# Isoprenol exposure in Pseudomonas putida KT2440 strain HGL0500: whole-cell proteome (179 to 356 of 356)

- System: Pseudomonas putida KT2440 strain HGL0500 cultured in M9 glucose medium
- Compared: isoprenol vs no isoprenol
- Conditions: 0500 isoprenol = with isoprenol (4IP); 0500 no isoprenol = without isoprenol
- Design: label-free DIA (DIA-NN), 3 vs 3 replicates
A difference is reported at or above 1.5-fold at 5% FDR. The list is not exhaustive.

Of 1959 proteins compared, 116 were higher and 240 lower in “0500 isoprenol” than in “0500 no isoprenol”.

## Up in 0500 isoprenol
- DNA-binding transcriptional dual regulator 2Fe-2S cluster IscR (iscR) [Q88PK9] | 1.9-fold, 3/3 agree
- Nuclease SbcCD subunit C (sbcC) [Q88LB1] | 1.9-fold, 3/3 agree
- Isocitrate dehydrogenase [NADP] (idh) [Q88FS1] | 1.9-fold, 3/3 agree
- Imelysin-like domain-containing protein (PP_0913) [Q88PD7] | 1.9-fold, 3/3 agree
- Metal ion transporter (PP_5322) [Q88C61] | 1.8-fold, 3/3 agree
- DUF1883 domain-containing protein (PP_3825) [Q88GA0] | 1.8-fold, 3/3 agree
- High frequency lysogenization protein HflD homolog (hflD) [Q88FR8] | 1.8-fold, 3/3 agree
- tRNA sulfurtransferase (thiI) [Q88CY4] | 1.8-fold, 3/3 agree
- gntP [Q88HE3] | 1.8-fold, 3/3 agree
- Glutamate dehydrogenase (gdhA) [Q88Q23] | 1.7-fold, 3/3 agree
- ABC transporter-ATP binding subunit (yadG) [Q88LN4] | 1.7-fold, 3/3 agree
- 3-hydroxyisobutyrate dehydrogenase (mmsB) [Q88E02] | 1.7-fold, 3/3 agree
- Glycosyl transferase (PP_3997) [Q88FT5] | 1.7-fold, 3/3 agree
- Free methionine-(R)-sulfoxide reductase (msrC) [Q88LQ2] | 1.7-fold, 3/3 agree
- Alcohol dehydrogenase, zinc-containing (PP_2827) [Q88J22] | 1.7-fold, 3/3 agree
- Cysteine desulfurase IscS (iscS) [Q88PK8] | 1.7-fold, 3/3 agree
- Tellurite resistance TerB family protein (PP_1487) [Q88MT1] | 1.6-fold, 3/3 agree
- Fe/S biogenesis protein NfuA (nfuA) [Q88KB2] | 1.6-fold, 3/3 agree
- ATP-dependent protease subunit HslV (hslV) [Q88D28] | 1.6-fold, 3/3 agree
- UPF0250 protein PP_4802 (PP_4802) [Q88DM3] | 1.6-fold, 3/3 agree
- Ancillary SecYEG translocon subunit (PP_0855) [Q88PJ5] | 1.6-fold, 3/3 agree
- tRNA U34 carboxymethyltransferase (cmoB) [Q88MX8] | 1.6-fold, 3/3 agree
- NADH dehydrogenase (ndh) [Q88Q70] | 1.6-fold, 3/3 agree
- Uncharacterized protein (PP_4682) [Q88DY6] | 1.6-fold, 3/3 agree
- Phosphoserine phosphatase (serB) [Q88DB8] | 1.5-fold, 3/3 agree
- YaeQ family protein (PP_1476) [Q88MU2] | 1.5-fold, 3/3 agree
- OmpA/MotB domain-containing protein (yiaD) [Q88PS5] | 1.5-fold, 3/3 agree
- Transcriptional regulator, TetR family (PP_2144) [Q88KZ5] | 1.5-fold, 3/3 agree
- enoyl-CoA hydratase (PP_2217) [Q88KS2] | 1.5-fold, 3/3 agree
- Chaperone protein DnaJ (dnaJ) [Q88DU3] | 1.5-fold, 3/3 agree
- Iron-sulfur cluster insertion protein ErpA (erpA) [Q88QQ5] | 1.5-fold, 3/3 agree
- 5-aminopentanamidase (davA) [Q88QV2] | 1.5-fold, 3/3 agree
- Glutamylpolyamine synthetase (spuI) [Q88CJ6] | 1.5-fold, 3/3 agree
- Transcriptional accessory protein (yhgF) [Q88R88] | 1.5-fold, 3/3 agree
- DNA-binding dual transcriptional regulator OmpR (ompR) [Q88R87] | 1.5-fold, 3/3 agree

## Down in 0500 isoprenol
- Ubiquinol-cytochrome c reductase iron-sulfur subunit (petA) [Q88N95] | 3.8-fold, 3/3 agree
- cyclic-guanylate-specific phosphodiesterase (PP_0672) [Q88Q26] | 3.8-fold, 3/3 agree
- CheV-like chemotaxis protein (PP_2128) [Q88L09] | 3.8-fold, 3/3 agree
- Methyl-accepting chemotaxis protein McpS (mcpS) [Q88E10] | 3.7-fold, 3/3 agree
- dppA [Q88PG8] | 3.6-fold, 3/3 agree
- acnA [Q88L24] | 3.6-fold, 3/3 agree
- Aerotaxis receptor (PP_2111) [Q88L25] | 3.5-fold, 3/3 agree
- Ornithine carbamoyltransferase, catabolic (arcB) [Q88P53] | 3.5-fold, 3/3 agree
- Serine hydroxymethyltransferase 1 (glyA1) [Q88R12] | 3.5-fold, 3/3 agree
- 2-methylcitrate dehydratase (prpD) [Q88KF2] | 3.5-fold, 3/3 agree
- DUF3313 domain-containing protein (PP_3145) [Q88I56] | 3.4-fold, 2/2 agree
- ABC transporter, periplasmic binding protein (PP_1726) [Q88M48] | 3.3-fold, 3/3 agree
- Carboxymuconolactone decarboxylase-like domain-containing protein (PP_2422) [Q88K69] | 3.3-fold, 3/3 agree
- Xanthine dehydrogenase subunit XdhB (xdhB) [Q88F20] | 3.3-fold, 3/3 agree
- NAD(P)-binding domain-containing protein (PP_0550) [Q88QE4] | 3.3-fold, 3/3 agree
- Ethanolamine ammonia-lyase small subunit (eutC) [Q88QF2] | 3.3-fold, 3/3 agree
- N-carbamoyl-beta-alanine amidohydrolase/allantoine amidohydrolase 2 (hyuC) [Q88FQ3] | 3.2-fold, 3/3 agree
- Flagellin FlaG (PP_4377) [Q88ES6] | 3.2-fold, 3/3 agree
- ABC-type dipeptide transporter (dppF) [Q88PH2] | 3.2-fold, 3/3 agree
- 4-carboxymuconolactone decarboxylase (pcaC) [Q88N35] | 3.1-fold, 3/3 agree
- Beta-propeller fold lactonase family protein (PP_5392) [Q88BZ1] | 3-fold, 3/3 agree
- Phosphoglycolate phosphatase (PP_0416) [Q88QS2] | 3-fold, 3/3 agree
- D-lactate dehydrogenase (cytochrome) (dld2) [Q88DT2] | 3-fold, 3/3 agree
- Chromosome partition protein Smc (smc) [Q88F23] | 3-fold, 3/3 agree
- Outer membrane protein OprG (oprG) [Q88QI8] | 2.9-fold, 3/3 agree
- C4-dicarboxylate transport protein (dctA) [Q88NL9] | 2.9-fold, 3/3 agree
- Lipoprotein (PP_4961) [Q88D66] | 2.8-fold, 2/2 agree
- histidine kinase (PP_3364) [Q88HJ2] | 2.8-fold, 3/3 agree
- DNA-binding stress protein (dps) [Q88NJ7] | 2.8-fold, 3/3 agree
- Uncharacterized protein (PP_3699) [Q88GM2] | 2.8-fold, 3/3 agree
- Methyl-accepting chemotaxis transducer (PP_2310) [Q88KI0] | 2.7-fold, 3/3 agree
- Lipoprotein (PP_2121) [Q88L16] | 2.7-fold, 3/3 agree
- Methionine/glutamine aminotransferase (PP_0858) [Q88PJ2] | 2.7-fold, 3/3 agree
- Quinone reductase (chrR) [Q88FF8] | 2.6-fold, 3/3 agree
- Aldose-ketose isomerase (yihS) [Q88P39] | 2.6-fold, 3/3 agree
- 1-deoxy-D-xylulose 5-phosphate reductoisomerase (dxr) [Q88MH4] | 2.6-fold, 3/3 agree
- Exopolysaccharide transport protein (PP_3127) [Q88I74] | 2.6-fold, 3/3 agree
- Methyl-accepting chemotaxis transducer (PP_4888) [Q88DD9] | 2.6-fold, 2/2 agree
- Glycerol metabolism activator (agmR) [Q88JI4] | 2.6-fold, 3/3 agree
- Metalloprotease, insulinase family (PP_0144) [Q88RI5] | 2.6-fold, 2/2 agree
- ParA family protein (PP_5070) [Q88CW0] | 2.6-fold, 2/2 agree
- Medium-chain-fatty-acid CoA ligase (PP_0763) [Q88PT5] | 2.5-fold, 3/3 agree
- Cyclic diguanosine monophosphate-binding protein (PP_4642) [Q88E26] | 2.5-fold, 3/3 agree
- High-affinity branched-chain amino acid transport ATP-binding protein (livF-II) [Q88DG2] | 2.5-fold, 3/3 agree
- DUF2934 domain-containing protein (PP_4054) [Q88FN5] | 2.5-fold, 3/3 agree
- ParA family protein (PP_4334) [Q88EW8] | 2.4-fold, 3/3 agree
- Aldehyde dehydrogenase (aldB-I) [Q88QE9] | 2.4-fold, 3/3 agree
- Response regulator (PP_5324) [Q88C59] | 2.4-fold, 3/3 agree
- histidine kinase (PP_0769) [Q88PS9] | 2.4-fold, 3/3 agree
- aspC [Q88GK0] | 2.4-fold, 3/3 agree
- aapP [Q88NB2] | 2.4-fold, 2/2 agree
- Methyl-accepting chemotaxis protein McpA (mcpA) [Q88KP1] | 2.4-fold, 3/3 agree
- DUF1652 domain-containing protein (PP_3504) [Q88H61] | 2.3-fold, 3/3 agree
- Photosynthetic apparatus regulatory protein RegA (regA) [Q88PG2] | 2.3-fold, 3/3 agree
- Basic-amino-acid specific porin OprD (oprD) [Q88NK1] | 2.3-fold, 3/3 agree
- 3-carboxy-cis,cis-muconate cycloisomerase (pcaB) [Q88N37] | 2.3-fold, 3/3 agree
- aminomethyltransferase (gcvT-I) [Q88P67] | 2.3-fold, 3/3 agree
- Universal stress protein family (PP_3288) [Q88HR5] | 2.3-fold, 3/3 agree
- PhoH family protein (PP_1291) [Q88NC1] | 2.3-fold, 3/3 agree
- RNA polymerase sigma factor RpoS (rpoS) [Q88ME8] | 2.2-fold, 3/3 agree
- Cytochrome c-type biogenesis protein CcmE (ccmE) [Q88EX9] | 2.2-fold, 3/3 agree
- Flagellin (fliC) [Q88ES5] | 2.2-fold, 3/3 agree
- Uncharacterized protein (PP_3904) [Q88G22] | 2.2-fold, 3/3 agree
- Formate dehydrogenase iron-sulfur subunit (fdoH) [Q88QK1] | 2.2-fold, 3/3 agree
- Lipoprotein (PP_4319) [Q88EY2] | 2.2-fold, 3/3 agree
- Transcription regulatory protein (Pca regulon) (pcaR) [Q88N41] | 2.2-fold, 3/3 agree
- Glycine cleavage system H protein 1 (gcvH1) [Q88P64] | 2.2-fold, 3/3 agree
- Mannose/glucose ABC transporter, permease protein (gtsB) [Q88P37] | 2.1-fold, 3/3 agree
- Mannose/glucose ABC transporter-ATP binding subunit (gtsD) [Q88P35] | 2.1-fold, 3/3 agree
- Protein kinase (yeaG) [Q88QU0] | 2.1-fold, 3/3 agree
- N(4)-bis(aminopropyl)spermidine synthase C-terminal domain-containing protein (PP_5395) [Q88BY9] | 2.1-fold, 3/3 agree
- ntrC [Q88CY1] | 2.1-fold, 3/3 agree
- Chromosome partitioning protein ParA (PP_2161) [Q88KX8] | 2.1-fold, 3/3 agree
- 2-ketogluconokinase (kguK) [Q88HH9] | 2.1-fold, 3/3 agree
- Mannose/glucose ABC transporter, permease protein (gtsC) [Q88P36] | 2-fold, 3/3 agree
- Ubiquinol oxidase subunit I, cyanide insensitive (cioA) [Q88E17] | 2-fold, 3/3 agree
- Methyl-accepting chemotaxis protein McpG (mcpG) [Q88N45] | 2-fold, 3/3 agree
- Flagellar brake protein YcgR (ycgR) [Q88EQ6] | 2-fold, 3/3 agree
- Probable ATP-binding protein YheS (yheS) [Q88RD6] | 2-fold, 3/3 agree
- Transporter (PP_2380) [Q88KB0] | 2-fold, 3/3 agree
- Protein GstA (gstA) [Q88NP5] | 2-fold, 2/2 agree
- Hydrolase, isochorismatase family (PP_2233) [Q88KQ7] | 2-fold, 3/3 agree
- Biosynthetic arginine decarboxylase (speA) [Q88QC7] | 2-fold, 3/3 agree
- 2-ketogluconate transporter, putative (kguT) [Q88HI0] | 2-fold, 3/3 agree
- Alpha-1,4 glucan phosphorylase (glgP) [Q88CY8] | 1.9-fold, 3/3 agree
- Chemotaxis protein CheA (cheA) [Q88EW4] | 1.9-fold, 3/3 agree
- Integration host factor subunit alpha (ihfA) [P0A126] | 1.9-fold, 3/3 agree
- tRNA 2-selenouridine synthase (selU) [Q88PM7] | 1.9-fold, 3/3 agree
- Trans-aconitate methyltransferase (tam) [Q88JV2] | 1.9-fold, 3/3 agree
- Isocitrate dehydrogenase [NADP] (icd) [Q88FS2] | 1.9-fold, 3/3 agree
- Adenylate kinase (adk) [P0A136] | 1.9-fold, 3/3 agree
- Sulfate/thiosulfate import ATP-binding protein CysA (cysA) [Q88CL2] | 1.9-fold, 3/3 agree
- Cytochrome oxidase biogenesis protein (PP_2379) [Q88KB1] | 1.8-fold, 3/3 agree
- cysP [Q88CK9] | 1.8-fold, 3/3 agree
- RNA polymerase-binding transcription factor DksA (dksA) [Q88DX5] | 1.8-fold, 3/3 agree
- Carbohydrate-selective porin (oprB-I) [Q88P34] | 1.8-fold, 3/3 agree
- Omega-amidase YafV (PP_0859) [Q88PJ1] | 1.8-fold, 3/3 agree
- Protein-glutamate methylesterase/protein-glutamine glutaminase of group 1 operon (cheB1) [Q88EW5] | 1.8-fold, 3/3 agree
- Dipeptide ABC transporter-periplasmic binding protein (dppA-II) [Q88PG6] | 1.8-fold, 3/3 agree
- Anthranilate synthase component 1 (trpE) [Q88QS1] | 1.8-fold, 3/3 agree
- DUF1329 domain-containing protein (PP_0766) [Q88PT2] | 1.8-fold, 3/3 agree
- Metalloprotease TldD/E C-terminal domain-containing protein (PP_4950) [Q88D77] | 1.8-fold, 3/3 agree
- Iron-chelator utilization protein (PP_1056) [Q88NZ7] | 1.8-fold, 3/3 agree
- Helicase HerA central domain-containing protein (PP_4448) [Q88EL4] | 1.8-fold, 3/3 agree
- Thiamine-phosphate synthase (thiE) [Q88DP1] | 1.7-fold, 3/3 agree
- ThiJ/PfpI family protein (PP_0893) [Q88PF7] | 1.7-fold, 3/3 agree
- NRDE family protein (PP_5144) [Q88CN6] | 1.7-fold, 3/3 agree
- Polyhydroxyalkanoate granule-associated protein GA2 (PP_5007) [Q88D21] | 1.7-fold, 3/3 agree
- Methyl-accepting chemotaxis transducer (PP_0584) [Q88QB0] | 1.7-fold, 3/3 agree
- cysteine synthase (PP_1113) [Q88NU1] | 1.7-fold, 3/3 agree
- 3-oxoadipate enol-lactonase 2 (pcaD) [Q88N36] | 1.7-fold, 3/3 agree
- CBS domain-containing protein (PP_0202) [Q88RD0] | 1.7-fold, 3/3 agree
- NADP-dependent malic enzyme (maeB) [Q88CU5] | 1.7-fold, 3/3 agree
- Protein phosphatase CheZ (cheZ) [Q88EW3] | 1.7-fold, 3/3 agree
- Branched-chain amino acid ABC transporter, periplasmic amino acid-binding protein (BraC-like) (PP_4867) [Q88DF8] | 1.7-fold, 3/3 agree
- Aconitate isomerase (prpF) [Q88KF3] | 1.7-fold, 3/3 agree
- L-lactate dehydrogenase (lldD) [Q88DT3] | 1.7-fold, 3/3 agree
- Transcriptional regulatory protein AlgQ (algQ) [Q88RE1] | 1.7-fold, 3/3 agree
- Renalase (PP_0742) [Q88PV6] | 1.6-fold, 3/3 agree
- braF [Q88NR7] | 1.6-fold, 3/3 agree
- Major cold shock protein (cspA-I) [Q88MP8] | 1.6-fold, 3/3 agree
- Ribosome hibernation promoting factor (hpf) [P0A147] | 1.6-fold, 3/3 agree
- Methlytransferase, UbiE/COQ5 family (PP_1987) [Q88LE6] | 1.6-fold, 3/3 agree
- Glutathione S-transferase family protein (PP_3742) [Q88GI1] | 1.6-fold, 3/3 agree
- DUF6602 domain-containing protein (PP_3707) [Q88GL4] | 1.6-fold, 3/3 agree
- Phosphoenolpyruvate carboxylase (ppc) [Q88MR4] | 1.6-fold, 3/3 agree
- Dipeptide ABC transporter-periplasmic binding protein (dppA-III) [Q88PG5] | 1.6-fold, 3/3 agree
- Glutathione S-transferase family protein (PP_1821) [Q88LV6] | 1.6-fold, 3/3 agree
- Ribose ABC transporter, periplasmic ribose-binding subunit (rbsB) [Q88K38] | 1.6-fold, 3/3 agree
- Mannose/glucose ABC transporter, glucose-binding periplasmic protein (gtsA) [Q88P38] | 1.6-fold, 3/3 agree
- Toxin secretion ATP-binding protein (paxB) [Q88RG3] | 1.6-fold, 3/3 agree
- Response regulator/TPR domain protein (PP_0768) [Q88PT0] | 1.6-fold, 3/3 agree
- Glutamate synthase, large subunit (PP_1060) [Q88NZ3] | 1.6-fold, 3/3 agree
- braG [Q88NR8] | 1.6-fold, 3/3 agree
- Peroxidase (PP_0235) [Q88R98] | 1.6-fold, 3/3 agree
- NAD-specific glutamate dehydrogenase (gdhB) [Q88L55] | 1.6-fold, 3/3 agree
- Lipopolysaccharide core heptose(I) kinase (waaP) [Q88QZ0] | 1.6-fold, 3/3 agree
- Uncharacterized protein (PP_0299) [Q88R35] | 1.5-fold, 3/3 agree
- phnA [Q88Q12] | 1.5-fold, 3/3 agree
- N-succinylglutamate 5-semialdehyde dehydrogenase (astD) [Q88EI4] | 1.5-fold, 3/3 agree
- aapJ [Q88NB5] | 1.5-fold, 3/3 agree
- Synthetase (PP_1111) [Q88NU3] | 1.5-fold, 3/3 agree
- Rhodanese domain-containing protein (PP_2666) [Q88JI3] | 1.5-fold, 3/3 agree